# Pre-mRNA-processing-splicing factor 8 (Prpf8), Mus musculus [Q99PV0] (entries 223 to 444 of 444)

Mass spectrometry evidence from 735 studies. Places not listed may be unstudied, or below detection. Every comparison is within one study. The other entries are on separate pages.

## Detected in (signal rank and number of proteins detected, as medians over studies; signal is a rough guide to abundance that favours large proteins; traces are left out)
- bone marrow-derived dendritic cells (Mus musculus with Murine coronavirus) [#800 of 2600 (1 study)]
- tendon [#860 of 3000 (2 studies, 190 to 1500)]
- Paneth cells [#1100 of 4600 (1 study)]
- embryo [#1200 of 5400 (2 studies, 180 to 2200)]
- Hoxb8-derived neutrophils [#1000 of 3900 (1 study)]
- small cell lung cancer cells [#1300 of 5700 (1 study)]
- spleen T cells [#970 of 3300 (1 study)]
- brain [#1200 of 5400 (39 studies, middle half 680 to 1600)]
- Paneth cells (Mus musculus with Salmonella enterica) [#1100 of 4600 (1 study)]
- MPC3 cells [#850 of 2500 (1 study)]
- ear dermis [#760 of 2000 (1 study)]
- calvaria [#1200 of 4600 (1 study)]
- paw skin [#1400 of 6900 (2 studies, 1200 to 1600)]
- back skin dermis [#760 of 1900 (1 study)]
- cortical GFP-negative cells [#1100 of 3900 (2 studies, 760 to 1500)]
- pancreatic cancer organoids [#1300 of 5100 (1 study)]
- splenic red pulp macrophages [#1400 of 6400 (1 study)]
- hypothalamus [#1400 of 6300 (5 studies, 1000 to 1700)]
- mammary tumor cells [#950 of 2800 (2 studies, 380 to 1500)]
- cultured microglia [#1500 of 7000 (1 study)]
- pancreatic islets [#1400 of 5900 (5 studies, 740 to 1700)]
- kidney [#1300 of 5200 (24 studies, middle half 730 to 1700)]
- forearm bone [#1500 of 6400 (1 study)]
- morula [#1100 of 3500 (2 studies, 990 to 1200)]
- dorsal root ganglion [#1700 of 7900 (3 studies, 300 to 2300)]
- pelvis [#1500 of 6100 (1 study)]
- type II pneumocytes [#760 of 1600 (1 study)]
- kidney tubules [#1500 of 6100 (2 studies, 1400 to 1600)]
- femur [#1600 of 6200 (1 study)]
- 8-cell embryo [#1200 of 3900 (2 studies)]
- frontal cortex [#1500 of 5400 (2 studies, 860 to 2100)]
- medial prefrontal cortex [#980 of 2400 (1 study)]
- cone photoreceptors [#670 of 1100 (1 study)]
- kidney (Mus musculus with Mouse kidney parvovirus) [#920 of 2100 (1 study)]
- cornea [#600 of 880 (1 study)]
- intestine [#1600 of 6000 (4 studies, 680 to 3200)]
- liver [#1400 of 5100 (79 studies, middle half 790 to 1900)]
- colon secretory progenitor cells [#690 of 1100 (1 study)]
- aortic root [#1000 of 2400 (1 study)]
- heart left ventricle [#1400 of 4600 (4 studies, 710 to 2900)]
- intestinal villus [#670 of 1000 (1 study)]
- cerebral cortex [#1400 of 4500 (15 studies, middle half 540 to 2000)]
- thoracic aorta [#1900 of 7900 (1 study)]
- hippocampal neurons [#1800 of 7300 (2 studies, 1600 to 2000)]
- muscle [#1300 of 3500 (2 studies, 870 to 1700)]
- peritoneal macrophages [#1800 of 6800 (1 study)]
- mast cells [#1700 of 6600 (1 study)]
- skin [#1100 of 2700 (3 studies, 980 to 1200)]
- hippocampus [#1500 of 4800 (31 studies, middle half 1000 to 2000)]
- brown adipose tissue [#1500 of 4700 (8 studies, middle half 1100 to 1700)]
- MII oocytes [#1600 of 5200 (3 studies, 1500 to 2200)]
- calvarial osteoblasts [#1500 of 4800 (1 study)]
- nucleus accumbens [#1600 of 5400 (1 study)]
- sperm [#1500 of 4600 (2 studies, 700 to 2300)]
- quadriceps muscle [#1400 of 4200 (2 studies, 1200 to 1700)]
- liver-recruited macrophages [#1500 of 4600 (1 study)]
- cortex [#1500 of 4200 (1 study)]
- cerebellum [#1400 of 3600 (11 studies, middle half 940 to 1500)]
- gonadal white adipocytes [#2000 of 7600 (1 study)]
- corpus callosum [#1600 of 5100 (2 studies, 840 to 2500)]
- heart [#1600 of 4500 (22 studies, middle half 920 to 2100)]
- gonadal adipose tissue [#1900 of 6400 (1 study)]
- sciatic nerve [#1900 of 6400 (5 studies, 480 to 3100)]
- epididymal white adipose tissue [#1800 of 5500 (4 studies, 660 to 2600)]
- olfactory bulb [#1500 of 3600 (3 studies, 990 to 1800)]
- C2C12 myoblasts [#1000 of 1700 (1 study)]
- striatum [#1900 of 5700 (7 studies, 420 to 2800)]
- oocytes [#1500 of 3600 (4 studies, 580 to 1900)]
- suprachiasmatic nucleus [#990 of 1500 (1 study)]
- midbrain [#1900 of 5100 (1 study)]
- 3T3-L1 adipocytes [#1500 of 3000 (1 study)]
- skeletal muscle [#1700 of 3800 (9 studies, middle half 1300 to 1800)]
- synovial fluid [#1200 of 2000 (1 study)]
- right atrium [#2000 of 5500 (2 studies, 1900 to 2200)]
- superior mesenteric artery [#1400 of 2400 (1 study)]
- spinal cord [#2000 of 5300 (2 studies, 1800 to 2300)]
- late 1-cell embryo [#2000 of 5200 (2 studies, 1900 to 2200)]
- late 2-cell embryo [#2000 of 5200 (2 studies, 1900 to 2200)]
- tibialis anterior muscle [#1500 of 3000 (1 study)]
- soleus muscle [#2000 of 4900 (4 studies, 1700 to 2100)]
- left atrium [#2100 of 5300 (2 studies, 2000 to 2200)]
- ventral tegmental area [#1700 of 3200 (1 study)]
- brainstem [#2100 of 5000 (2 studies, 1300 to 3000)]
- kidney abscess (Mus musculus with Staphylococcus aureus) [#1400 of 2100 (1 study)]
- aorta [#2000 of 4400 (3 studies, 2000 to 2200)]
- saliva [#1600 of 2700 (1 study)]
- 2-cell embryo [#1500 of 2200 (1 study)]
- Purkinje cells [#1600 of 2600 (1 study)]
- subcutaneous white adipose tissue [#2500 of 6100 (3 studies, 1900 to 2500)]
- peripheral nerve [#1800 of 2900 (1 study)]
- circle of Willis [#2100 of 4000 (1 study)]
- left ventricle [#2400 of 4900 (4 studies, 1000 to 2700)]
- nucleus pulposus [#2200 of 4300 (1 study)]
- gastrocnemius muscle [#2400 of 4700 (2 studies, 2100 to 2600)]
- cortico-hippocampal neurons [#2200 of 3800 (1 study)]
- oocytes and preimplantation embryos [#1800 of 2600 (1 study)]
- right ventricle [#2500 of 4900 (3 studies, 2100 to 2800)]
- muscle-tendon junction [#2200 of 3400 (1 study)]

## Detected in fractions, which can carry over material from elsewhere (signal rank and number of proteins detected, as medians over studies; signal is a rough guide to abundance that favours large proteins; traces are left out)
- forebrain excitatory neurons, nucleus [#7 of 2100 (1 study)]
- liver, pericentric heterochromatin [#18 of 2100 (1 study)]
- liver, nucleus [#26 of 2800 (1 study)]
- early differentiated embryonic stem cells, chromatin [#35 of 4200 (1 study)]
- embryonic stem cells, nuclear extract [#34 of 3200 (2 studies, 31 to 38)]
- embryonic fibroblasts, chromatin gradient fraction 2 [#28 of 1900 (1 study)]
- brain, pericentric heterochromatin [#39 of 2800 (1 study)]
- brain, nucleus [#41 of 3100 (1 study)]
- epiblast stem cells, chromatin [#47 of 4000 (1 study)]
- testis, 80S ribosomes [#45 of 1300 (1 study)]
- pancreas, soluble fraction [#90 of 4000 (1 study)]
- RAW264.7 cells, exosomes [#40 of 790 (1 study)]
- C2C12 cells, nucleus [#120 of 5800 (1 study)]
- pluripotent stem cells, chromatin [#140 of 5600 (1 study)]
- retina outer nuclear layer, outer nuclear layer [#100 of 3200 (1 study)]
- brain endothelial cells, extracellular vesicles [#140 of 4900 (1 study)]
- embryonic stem cells, nucleus [#130 of 4200 (3 studies, 73 to 300)]
- splenic dendritic cells, plasma membrane [#88 of 1400 (1 study)]
- embryonic stem cells, chromatin [#140 of 3400 (6 studies, 26 to 220)]
- MH-S cells, extracellular vesicles [#200 of 4300 (1 study)]
- pachytene/diplotene/diakinesis spermatocytes, chromatin [#160 of 2000 (1 study)]
- leptotene/zygotene spermatocytes, chromatin [#150 of 1700 (1 study)]
- embryonic fibroblasts, chromatin gradient fraction 4 [#170 of 1900 (1 study)]
- SCLC cells, extracellular vesicles [#190 of 2300 (1 study)]
- embryonic stem cells, cytosol [#230 of 3300 (1 study)]
- placenta, extracellular vesicles [#150 of 1200 (1 study)]
- neocortex, 80S ribosomes [#210 of 2200 (1 study)]
- embryonic stem cells, mitotic chromosomes [#260 of 3100 (1 study)]
- cerebral cortex, synaptoneurosomes [#460 of 8600 (1 study)]
- mesothelial cells, membranes [#400 of 6000 (1 study)]
- splenic dendritic cells, intracellular compartment [#200 of 1500 (1 study)]
- J774 macrophages, light membranes [#300 of 3100 (1 study)]
- T-cell blasts, exosomes [#300 of 3100 (1 study)]
- cytotoxic T cells, extracellular vesicles [#180 of 1100 (2 studies, 130 to 230)]
- retina, membranes [#370 of 4200 (1 study)]
- lung, extracellular vesicles [#340 of 3600 (1 study)]
- T-cell blasts, T-cell immunological synaptosomes [#330 of 3300 (1 study)]
- adipocytes, extracellular vesicles [#250 of 1800 (1 study)]
- iKras PDAC cells, RNA-bound proteins (OOPS interface) [#280 of 2200 (1 study)]
- neocortex, polysomes [#280 of 2000 (1 study)]
- RAW264.7 osteoclast-like cells, extracellular vesicles [#160 of 610 (1 study)]
- hepatic stellate cells, membranes [#420 of 3900 (1 study)]
- induced regulatory T cells, cell surface [#360 of 2400 (1 study)]
- spinal cord, insoluble fraction [#470 of 3800 (1 study)]
- small intestinal epithelial cells, membranes [#610 of 6400 (1 study)]
- retina photoreceptor segments, photoreceptor segments [#460 of 3000 (1 study)]
- brown adipose tissue, mitochondria [#580 of 4300 (1 study)]
- pancreas, extracellular matrix-enriched fraction [#310 of 1200 (1 study)]
- heart, membranes [#630 of 4900 (1 study)]
- MC38 cells, culture medium [#420 of 1800 (1 study)]
- kidney, extracted fraction [#480 of 2300 (1 study)]
- macrophages, ribosomes [#390 of 1400 (1 study)]
- mesothelial cells, cytosol [#680 of 4200 (1 study)]
- bone marrow, cytoplasm [#900 of 7300 (1 study)]
- bone marrow-derived dendritic cells, phagosomes [#520 of 2300 (1 study)]
- bone marrow, membranes [#1000 of 8500 (1 study)]
- stem cells, chromatin [#740 of 4300 (1 study)]
- gastrocnemius muscle, soluble fraction [#830 of 4300 (1 study)]
- intestinal organoids, mitochondria [#730 of 2700 (1 study)]
- 8661 pancreatic cancer cells, culture medium [#750 of 2600 (1 study)]
- iKras PDAC cells, OOPS organic phase [#780 of 2600 (1 study)]
- hepatic stellate cells, cytosol [#890 of 3100 (1 study)]
- bone marrow neutrophils, neutrophil extracellular traps [#1100 of 4600 (1 study)]
- small intestinal epithelial cells, cytosol [#1200 of 4900 (1 study)]
- bone marrow neutrophils, neutrophil extracellular traps (Mus musculus with SFTS virus) [#1100 of 4200 (1 study)]
- cortical neuron soma, soma [#1500 of 5800 (1 study)]
- liver, cytoplasm [#1600 of 6600 (1 study)]
- liver, nuclear extract [#1700 of 6500 (1 study)]
- heart left ventricle, soluble fraction [#1600 of 5500 (1 study)]

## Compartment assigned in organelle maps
- nucleus [liver, RAW264.7 cells]
- nucleus, non-chromatin [E14TG2a cells]

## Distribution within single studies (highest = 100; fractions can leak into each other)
- blastocyst 100, morula 16, 1-cell embryo 5, 8-cell embryo 5, down to 4-cell embryo 3
- spleen 100, thymus 88, kidney 7
- blastocyst 100, morula 58, 8-cell embryo 53, MII oocytes 41, down to 4-cell embryo 30
- microglia 100, cultured microglia 35, BV-2 cells 33
- bone marrow 100, spleen 86, large intestine 59, lung 56, down to skeletal muscle 16
- paw skin 100, dorsal root ganglion 68, dorsal spinal cord 42, sciatic nerve 41
- fractions of neural stem cells: nucleus 100, whole 16, cytosol 15
- fractions of 4T1 cells: small extracellular vesicles 100, 2800 g pellet 68, large extracellular vesicles 60, blebbisomes 39, down to motile vesicles 10

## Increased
- mouse oocytes and preimplantation embryos | 8-cell embryo vs 4-cell embryo | 1.7x (n=3)
- secreted proteins in concentrated culture supernatant of mouse 9091 pancreatic cancer cells | trametinib plus nintedanib (3 days) vs untreated | 4.1x (n=3)
- secreted proteins in concentrated culture supernatant of mouse 9091 pancreatic cancer cells | trametinib plus nintedanib (7 days) vs untreated | 4.8x (n=3)
- blastocysts from C57BL/6J female x PWK/PhJ male mice, cultured in vitro from 8-cell embryos vs full-grown oocytes of C57BL/6J female mice | blastocyst vs full-grown oocyte | 4.8x (n=2)
- mouse embryonic fibroblasts and early iPSC colonies during reprogramming with Yamanaka factors | CYLD-deficient vs wild-type, day 4 of reprogramming | 1.7x (n=3)
- NP-40 soluble fraction of left ventricles of 14-17 week old mice | Rbm20 R636Q knock-in vs wild type | 1.3x (n=6)
- kidney of adult mice | unilateral ureteral obstruction vs sham operation | 8x (n=5)
- extracted fraction of kidneys from mice | Pkd1nl/nl vs wild type | 2.1x (n=4)
- liver of LAP-tTA/tetO-MYC mice | MYC-driven hepatocellular carcinoma (MYC on) vs normal liver (MYC off) | 3.3x (n=9)
- cytoplasmic fraction of livers from 3-month-old C57BL/6 mice | hepatocyte-specific Atg7 knockout vs control | 2.6x
- oocyte-like cells (mini-oocytes) induced in culture from mouse embryonic stem cells vs fully grown oocytes collected from ovaries of mice | 4F mini-oocytes (day 21) vs in vivo fully grown oocytes | 2.3x (n=3)
- oocyte-like cells (mini-oocytes) induced in culture from mouse embryonic stem cells vs fully grown oocytes collected from ovaries of mice | 8F mini-oocytes (day 21) vs in vivo fully grown oocytes | 1.9x (n=3)
- mouse oocytes and pre-implantation embryos, zona pellucida removed | morula vs 8-cell embryo | 3.2x (n=2)
- pancreas of mice | cerulein-induced acute pancreatitis vs sham | 1.7x (n=6)
- primary hepatocytes isolated from liver of adult male C57BL/6NTac mice and 2D-cultured vs liver of adult male C57BL/6NTac mice | 24 h 2D culture of primary hepatocytes vs whole liver | 2x (n=8)
- triceps muscle of mice | exercise training vs sedentary | 2.5x (n=5)

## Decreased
- brain of C57BL/6J mice | 4 weeks vs 1 week of age | 1.6x (n=9)
- inguinal white adipose tissue of adult male C57BL/6J mice | high-fat diet-induced obesity vs chow-fed control | 2.2x (n=5)
- kidney of C57BL/6J mice | 4 weeks vs 1 week of age | 1.7x (n=10)
- cultured primary mouse mast cells | IL-4 vs untreated | 1.9x (n=4)
- cultured primary mouse mast cells | IgE and IL-4 vs untreated | 2.3x (n=4)
- CD11b-positive microglia isolated from cerebrum of mice | APP NL-G-F knock-in vs wild type, 6 months old | 1.5x (n=3)
- CD11b-positive microglia isolated from cerebrum of mice | APP NL-G-F knock-in vs wild type, 12 months old | 1.7x (n=3)
- oocytes isolated from mouse ovaries | postnatal day 5 vs day 2 | 1.5x (n=6)
- islets of Langerhans from young adult mice | beta-cell Atg7 knockout vs littermate control | 1.4x (n=3)

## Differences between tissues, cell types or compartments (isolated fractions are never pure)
- extracellular vesicles from mouse 4T1 breast cancer cells | MoVes vs small EVs | 9.3x lower (n=3)
- extracellular vesicles from mouse 4T1 breast cancer cells | MoVes vs large EVs | 7.3x lower (n=3)
- Mus musculus | brain capillary fraction vs whole brain lysate | 2.8x higher (n=4)
- Mus musculus | isolated brain endothelial cells vs full brain tissue | 4.3x higher (n=4)
- Mus musculus | cerebellum vs frontal cortex | 1.6x higher (n=8)
- Mus musculus | dentate gyrus granule cells vs CA pyramidal cells | 2x higher (n=2)
- Mus musculus | dorsal spinal cord vs dorsal root ganglia | 1.6x lower (n=6)
- fractions of E14 mouse embryonic stem cells | nuclear extract vs cytosolic fraction | 3.4x higher (n=2)
- Mus musculus | villi vs crypts, both pair-fed | 1.6x lower (n=7)
- Mus musculus nuclear extract | kidney vs liver, ZT4 | 2.2x lower (n=3)
- Mus musculus nuclear extract | kidney vs liver, ZT7 | 1.7x lower (n=3)
- heart tissue of mice | left atrium vs left ventricle | 1.6x higher (n=3)
- Mus musculus nuclear extract | lung vs liver, ZT7 | 2.5x lower (n=3)
- mouse neural stem cells | nucleus vs whole cell input | 6.1x higher (n=4)
- mouse neural stem cells | nucleus vs cytosol | 6.4x higher (n=4)
- Mus musculus | outer nuclear layer vs photoreceptor segments, in control mice | 4.7x higher (n=6)
- Mus musculus T-cell blasts | exosomes vs parental cell lysate | 1.7x higher (n=3)
- Mus musculus T-cell blasts | TIS vs parental cell lysate | 1.7x higher (n=3)
- soleus muscle of mice, dissected into parts | tendon vs central muscle | 5.6x higher (n=4)
- soleus muscle of mice, dissected into parts | tendon vs muscle-tendon junction | 2.7x higher (n=4)